# BCH2, Protein BCH2 in Saccharomyces cerevisiae

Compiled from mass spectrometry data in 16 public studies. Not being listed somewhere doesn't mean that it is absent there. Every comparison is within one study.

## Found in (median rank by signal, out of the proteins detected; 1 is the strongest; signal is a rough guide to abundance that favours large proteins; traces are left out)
  cultured cells — no. 2400 of 4200 (11 studies, middle half 2000 to 2700)

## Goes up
  tunicamycin (4 h) vs untreated, in wild-type Saccharomyces cerevisiae cells grown in SCD medium: 3.3-fold (n=4)
  2 ug/ml tunicamycin (3 h) vs untreated, in whole-cell homogenate of Saccharomyces cerevisiae (strain SSY122) cells grown in SCD medium: quantified only in tunicamycin (n=3)

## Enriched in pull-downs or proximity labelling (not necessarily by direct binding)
  eGFP-Atg8 pull-down vs untagged control, in anti-GFP pull-downs from rapamycin-treated Saccharomyces cerevisiae cells: 3.1-fold (n=4)
  ALFA-tagged Lcb1 pull-down vs untagged control pull-down, in anti-ALFA pull-downs from Saccharomyces cerevisiae cells: 5.4-fold (n=3)

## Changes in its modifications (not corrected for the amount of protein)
  S568 phosphorylation (P36122): 8 days of starvation vs exponential growth, both untreated, in Saccharomyces cerevisiae cells grown in SD medium: 3.4-fold lower (n=3)